**Pseudomonas aeruginosa eutC (Ethanolamine ammonia-lyase small subunit) [Q9HX02]**

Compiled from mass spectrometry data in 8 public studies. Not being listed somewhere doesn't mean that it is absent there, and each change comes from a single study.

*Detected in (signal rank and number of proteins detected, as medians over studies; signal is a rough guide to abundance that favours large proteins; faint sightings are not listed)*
• cultured cells  no. 1900 of 3800 (7 studies, 1200 to 2400)

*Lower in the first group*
• Pseudomonas aeruginosa cultured in LB medium to early stationary phase; oxaborole-resistant mutant 11 vs wild type: 3.4x (n=4)
• Pseudomonas aeruginosa UCBPP-PA14 cells in MOPS minimal medium; nutrient-replete growth vs 48 h nitrogen starvation: 4x (n=4)